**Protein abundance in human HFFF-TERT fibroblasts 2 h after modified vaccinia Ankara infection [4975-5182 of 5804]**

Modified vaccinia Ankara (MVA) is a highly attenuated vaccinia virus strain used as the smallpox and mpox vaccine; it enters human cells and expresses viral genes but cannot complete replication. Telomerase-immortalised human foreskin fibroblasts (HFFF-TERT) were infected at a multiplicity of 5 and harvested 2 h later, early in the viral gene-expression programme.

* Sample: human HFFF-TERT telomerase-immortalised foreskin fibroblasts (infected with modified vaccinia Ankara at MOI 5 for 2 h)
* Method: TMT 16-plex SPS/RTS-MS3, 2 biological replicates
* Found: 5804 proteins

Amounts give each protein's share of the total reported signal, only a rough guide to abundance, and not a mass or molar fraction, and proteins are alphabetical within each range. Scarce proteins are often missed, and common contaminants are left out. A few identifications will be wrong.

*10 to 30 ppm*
gene	name	organism
ACACB	Acetyl-CoA carboxylase 2	Homo sapiens
ACP2	Lysosomal acid phosphatase	Homo sapiens
AGTPBP1	Cytosolic carboxypeptidase 1	Homo sapiens
AP3M2	AP-3 complex subunit mu-2	Homo sapiens
APOBEC3F	DNA dC->dU-editing enzyme APOBEC-3F	Homo sapiens
ARAF	Serine/threonine-protein kinase A-Raf	Homo sapiens
ARHGEF10L	Rho guanine nucleotide exchange factor 10-like protein	Homo sapiens
ASPSCR1	Tether containing UBX domain for GLUT4	Homo sapiens
ATAD2	ATPase family AAA domain-containing protein 2	Homo sapiens
ATXN7L3	Ataxin-7-like protein 3	Homo sapiens
BACH1	Transcription regulator protein BACH1	Homo sapiens
BBX	HMG box transcription factor BBX	Homo sapiens
BORCS7	BLOC-1-related complex subunit 7	Homo sapiens
BRD3	Bromodomain-containing protein 3	Homo sapiens
C3orf38	Uncharacterized protein C3orf38	Homo sapiens
CAPS	Calcyphosin	Homo sapiens
CD99L2	CD99 antigen-like protein 2	Homo sapiens
CDC42EP2	Cdc42 effector protein 2	Homo sapiens
CDK19	Cyclin-dependent kinase 19	Homo sapiens
CDK7	Cyclin-dependent kinase 7	Homo sapiens
CEBPD	CCAAT/enhancer-binding protein delta	Homo sapiens
CHML	Rab proteins geranylgeranyltransferase component A 2	Homo sapiens
CHURC1	Protein Churchill	Homo sapiens
CLIP4	CAP-Gly domain-containing linker protein 4	Homo sapiens
CLPTM1L	Lipid scramblase CLPTM1L	Homo sapiens
CMC1	COX assembly mitochondrial protein homolog	Homo sapiens
CNNM4	Metal transporter CNNM4	Homo sapiens
CNST	Consortin	Homo sapiens
COMMD2	COMM domain-containing protein 2	Homo sapiens
CORO2A	Coronin-2A	Homo sapiens
CORO2B	Coronin-2B	Homo sapiens
CRYAB	Alpha-crystallin B chain	Homo sapiens
CUL7	Cullin-7	Homo sapiens
CUSTOS	Protein CUSTOS	Homo sapiens
DCBLD1	Discoidin, CUB and LCCL domain-containing protein 1	Homo sapiens
DCUN1D4	DCN1-like protein 4	Homo sapiens
DDX25	ATP-dependent RNA helicase DDX25	Homo sapiens
DDX49	Probable ATP-dependent RNA helicase DDX49	Homo sapiens
DENND4A	C-myc promoter-binding protein	Homo sapiens
DGKH	Diacylglycerol kinase eta	Homo sapiens
DHX35	Probable ATP-dependent RNA helicase DHX35	Homo sapiens
DMXL1	DmX-like protein 1	Homo sapiens
DNAJC21	DnaJ homolog subfamily C member 21	Homo sapiens
DNASE1L1	Deoxyribonuclease-1-like 1	Homo sapiens
DOCK9	Dedicator of cytokinesis protein 9	Homo sapiens
DPCD	Protein DPCD	Homo sapiens
DPF3	Zinc finger protein DPF3	Homo sapiens
DSE	Dermatan-sulfate epimerase	Homo sapiens
EHMT1	Histone-lysine N-methyltransferase EHMT1	Homo sapiens
EIF1	Eukaryotic translation initiation factor 1	Homo sapiens
EML3	Echinoderm microtubule-associated protein-like 3	Homo sapiens
ERCC2	General transcription and DNA repair factor IIH helicase subunit XPD	Homo sapiens
ERICH1	Glutamate-rich protein 1	Homo sapiens
FAM162A	Protein FAM162A	Homo sapiens
FAM177A1	Protein FAM177A1	Homo sapiens
FST	Follistatin	Homo sapiens
GABPB1	GA-binding protein subunit beta-1	Homo sapiens
GALNS	N-acetylgalactosamine-6-sulfatase	Homo sapiens
GAS6	Growth arrest-specific protein 6	Homo sapiens
GBP2	Guanylate-binding protein 2	Homo sapiens
GFPT2	Glutamine--fructose-6-phosphate aminotransferase [isomerizing] 2	Homo sapiens
GGCX	Vitamin K-dependent gamma-carboxylase	Homo sapiens
GGT7	Glutathione hydrolase 7	Homo sapiens
GINS4	DNA replication complex GINS protein SLD5	Homo sapiens
GJA1	Gap junction alpha-1 protein	Homo sapiens
GNB1L	Guanine nucleotide-binding protein subunit beta-like protein 1	Homo sapiens
GSPT2	Eukaryotic peptide chain release factor GTP-binding subunit ERF3B	Homo sapiens
GTF2H2	General transcription factor IIH subunit 2	Homo sapiens
H3C15	Histone H3.2	Homo sapiens
HABP4	Intracellular hyaluronan-binding protein 4	Homo sapiens
HIP1R	Huntingtin-interacting protein 1-related protein	Homo sapiens
IFI35	Interferon-induced 35 kDa protein	Homo sapiens
IFT172	Intraflagellar transport protein 172 homolog	Homo sapiens
INSR	Insulin receptor	Homo sapiens
IRF2	Interferon regulatory factor 2	Homo sapiens
ISG20L2	Interferon-stimulated 20 kDa exonuclease-like 2	Homo sapiens
ISY1	Pre-mRNA-splicing factor ISY1 homolog	Homo sapiens
KDM6A	Lysine-specific demethylase 6A	Homo sapiens
KMT2A	Histone-lysine N-methyltransferase 2A	Homo sapiens
KRTCAP2	Dolichyl-diphosphooligosaccharide--protein glycosyltransferase subunit KCP2	Homo sapiens
LDLR	Low-density lipoprotein receptor	Homo sapiens
LIN7A	Protein lin-7 homolog A	Homo sapiens
LRCH4	Leucine-rich repeat and calponin homology domain-containing protein 4	Homo sapiens
LRIG2	Leucine-rich repeats and immunoglobulin-like domains protein 2	Homo sapiens
MAEA	E3 ubiquitin-protein transferase MAEA	Homo sapiens
MAP3K6	Mitogen-activated protein kinase kinase kinase 6	Homo sapiens
MAPK7	Mitogen-activated protein kinase 7	Homo sapiens
MAU2	MAU2 chromatid cohesion factor homolog	Homo sapiens
MBIP	MAP3K12-binding inhibitory protein 1	Homo sapiens
MED16	Mediator of RNA polymerase II transcription subunit 16	Homo sapiens
MED18	Mediator of RNA polymerase II transcription subunit 18	Homo sapiens
MGA	MAX gene-associated protein	Homo sapiens
Mgu	Uroporphyrinogen-III synthase	Homo sapiens
MICAL2	[F-actin]-monooxygenase MICAL2	Homo sapiens
MINK1	Misshapen-like kinase 1	Homo sapiens
MND1	Meiotic nuclear division protein 1 homolog	Homo sapiens
MRGPRF	Mas-related G-protein coupled receptor member F	Homo sapiens
MRPL53	Large ribosomal subunit protein mL53	Homo sapiens
MRPS14	Small ribosomal subunit protein uS14m	Homo sapiens
MRPS18C	Small ribosomal subunit protein bS18m	Homo sapiens
MTFMT	Methionyl-tRNA formyltransferase, mitochondrial	Homo sapiens
MTMR12	Myotubularin-related protein 12	Homo sapiens
MTRES1	Mitochondrial transcription rescue factor 1	Homo sapiens
NADK2	NAD kinase 2, mitochondrial	Homo sapiens
NAGA	Alpha-N-acetylgalactosaminidase	Homo sapiens
NDUFB6	NADH dehydrogenase [ubiquinone] 1 beta subcomplex subunit 6	Homo sapiens
NEMP1	Nuclear envelope integral membrane protein 1	Homo sapiens
NEU1	Sialidase-1	Homo sapiens
NFATC2IP	NFATC2-interacting protein	Homo sapiens
NFATC4	Nuclear factor of activated T-cells, cytoplasmic 4	Homo sapiens
NHSL3	NHS-like protein 3	Homo sapiens
NOL12	Nucleolar protein 12	Homo sapiens
NXT1	NTF2-related export protein 1	Homo sapiens
ODR4	Protein odr-4 homolog	Homo sapiens
OPG135	Virion membrane protein OPG135	Vaccinia virus
OSGEPL1	tRNA N6-adenosine threonylcarbamoyltransferase, mitochondrial	Homo sapiens
PAG1	Phosphoprotein associated with glycosphingolipid-enriched microdomains 1	Homo sapiens
PBX1	Pre-B-cell leukemia transcription factor 1	Homo sapiens
PCLO	Protein piccolo	Homo sapiens
PDCD1LG2	Programmed cell death 1 ligand 2	Homo sapiens
PDE1C	Dual specificity calcium/calmodulin-dependent 3',5'-cyclic nucleotide phosphodiesterase 1C	Homo sapiens
PGAP4	GPI-N-acetylgalactosamine transferase PGAP4	Homo sapiens
PGGT1B	Geranylgeranyl transferase type-1 subunit beta	Homo sapiens
PHLDA2	Pleckstrin homology-like domain family A member 2	Homo sapiens
PIP5K1C	Phosphatidylinositol 4-phosphate 5-kinase type-1 gamma	Homo sapiens
PKMYT1	Membrane-associated tyrosine- and threonine-specific cdc2-inhibitory kinase	Homo sapiens
PLCB4	1-phosphatidylinositol 4,5-bisphosphate phosphodiesterase beta-4	Homo sapiens
PLD1	Phospholipase D1	Homo sapiens
PLPP3	Phospholipid phosphatase 3	Homo sapiens
PM20D2	Xaa-Arg dipeptidase	Homo sapiens
POLR2F	DNA-directed RNA polymerases I, II, and III subunit RPABC2	Homo sapiens
PPHLN1	Periphilin-1	Homo sapiens
PRMT9	Protein arginine N-methyltransferase 9	Homo sapiens
PRR14	Proline-rich protein 14	Homo sapiens
PTCD1	Pentatricopeptide repeat-containing protein 1, mitochondrial	Homo sapiens
PTPRF	Receptor-type tyrosine-protein phosphatase F	Homo sapiens
PTPRM	Receptor-type tyrosine-protein phosphatase mu	Homo sapiens
PTPRS	Receptor-type tyrosine-protein phosphatase S	Homo sapiens
PTX3	Pentraxin-related protein PTX3	Homo sapiens
QTRT1	Queuine tRNA-ribosyltransferase catalytic subunit 1	Homo sapiens
RAB33B	Ras-related protein Rab-33B	Homo sapiens
RAB4A	Ras-related protein Rab-4A	Homo sapiens
RAB9A	Ras-related protein Rab-9A	Homo sapiens
RAB9B	Ras-related protein Rab-9B	Homo sapiens
RLF	Zinc finger protein Rlf	Homo sapiens
RNF169	E3 ubiquitin-protein ligase RNF169	Homo sapiens
RNF181	E3 ubiquitin-protein ligase RNF181	Homo sapiens
RNF2	E3 ubiquitin-protein ligase RING2	Homo sapiens
RPUSD4	Pseudouridylate synthase RPUSD4, mitochondrial	Homo sapiens
RRP7A	Ribosomal RNA-processing protein 7 homolog A	Homo sapiens
S100A3	Protein S100-A3	Homo sapiens
SAP30	Histone deacetylase complex subunit SAP30	Homo sapiens
SEC14L1	SEC14-like protein 1	Homo sapiens
SEMA7A	Semaphorin-7A	Homo sapiens
SERPINB7	Serpin B7	Homo sapiens
SLC30A1	Proton-coupled zinc antiporter SLC30A1	Homo sapiens
SLC39A10	Zinc transporter ZIP10	Homo sapiens
SLC4A7	Sodium bicarbonate cotransporter 3	Homo sapiens
SLC7A5	Large neutral amino acids transporter small subunit 1	Homo sapiens
SNAPC1	snRNA-activating protein complex subunit 1	Homo sapiens
SOS1	Son of sevenless homolog 1	Homo sapiens
SRGAP3	SLIT-ROBO Rho GTPase-activating protein 3	Homo sapiens
SSU72	RNA polymerase II subunit A C-terminal domain phosphatase SSU72	Homo sapiens
STAMBPL1	AMSH-like protease	Homo sapiens
STK38L	Serine/threonine-protein kinase 38-like	Homo sapiens
SUFU	Suppressor of fused homolog	Homo sapiens
SUPT4H1	Transcription elongation factor SPT4	Homo sapiens
SURF2	Surfeit locus protein 2	Homo sapiens
TADA2B	Transcriptional adapter 2-beta	Homo sapiens
TBCK	TBC domain-containing protein kinase-like protein	Homo sapiens
TEAD3	Transcriptional enhancer factor TEF-5	Homo sapiens
THBS2	Thrombospondin-2	Homo sapiens
THBS4	Thrombospondin-4	Homo sapiens
THG1L	Probable tRNA(His) guanylyltransferase	Homo sapiens
THTPA	Thiamine-triphosphatase	Homo sapiens
TIMM10B	Mitochondrial import inner membrane translocase subunit Tim10 B	Homo sapiens
TIMP1	Metalloproteinase inhibitor 1	Homo sapiens
TMEM126A	Transmembrane protein 126A	Homo sapiens
TMEM131	Transmembrane protein 131	Homo sapiens
TMEM33	Transmembrane protein 33	Homo sapiens
TMEM63B	Mechanosensitive cation channel TMEM63B	Homo sapiens
TMX4	Thioredoxin-related transmembrane protein 4	Homo sapiens
TNFAIP8	Tumor necrosis factor alpha-induced protein 8	Homo sapiens
TNFRSF11B	Tumor necrosis factor receptor superfamily member 11B	Homo sapiens
TRAF3	TNF receptor-associated factor 3	Homo sapiens
TRIM2	Tripartite motif-containing protein 2	Homo sapiens
TRIM22	E3 ubiquitin-protein ligase TRIM22	Homo sapiens
TRMT13	tRNA:m(4)X modification enzyme TRM13 homolog	Homo sapiens
TST	Thiosulfate sulfurtransferase	Homo sapiens
TTC28	Tetratricopeptide repeat protein 28	Homo sapiens
TTC39C	Tetratricopeptide repeat protein 39C	Homo sapiens
TUBGCP4	Gamma-tubulin complex component 4	Homo sapiens
TXLNG	Gamma-taxilin	Homo sapiens
UBE3B	Ubiquitin-protein ligase E3B	Homo sapiens
USP3	Ubiquitin carboxyl-terminal hydrolase 3	Homo sapiens
WDR4	tRNA (guanine-N(7)-)-methyltransferase non-catalytic subunit WDR4	Homo sapiens
WDR62	WD repeat-containing protein 62	Homo sapiens
WDR89	WD repeat-containing protein 89	Homo sapiens
WRNIP1	ATPase WRNIP1	Homo sapiens
YIF1B	Protein YIF1B	Homo sapiens
YIPF5	Protein YIPF5	Homo sapiens
YRDC	Threonylcarbamoyl-AMP synthase	Homo sapiens
ZBTB38	Zinc finger and BTB domain-containing protein 38	Homo sapiens
ZNF106	Zinc finger protein 106	Homo sapiens
ZNF277	Zinc finger protein 277	Homo sapiens
ZNF281	Zinc finger protein 281	Homo sapiens
ZNF644	Zinc finger protein 644	Homo sapiens
ZSWIM8	Zinc finger SWIM domain-containing protein 8	Homo sapiens